HexCer 18:1;O2/16:2

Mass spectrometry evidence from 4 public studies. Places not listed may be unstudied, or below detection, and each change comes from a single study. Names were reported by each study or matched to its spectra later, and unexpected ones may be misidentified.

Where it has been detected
liver (Mus musculus) — 2 studies
T3M4 cells (Homo sapiens) — 1 study
liver tumor (Mus musculus) — 1 study

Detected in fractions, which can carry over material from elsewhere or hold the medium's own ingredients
SH-SY5Y cells, endolysosomes (Homo sapiens) — 1 study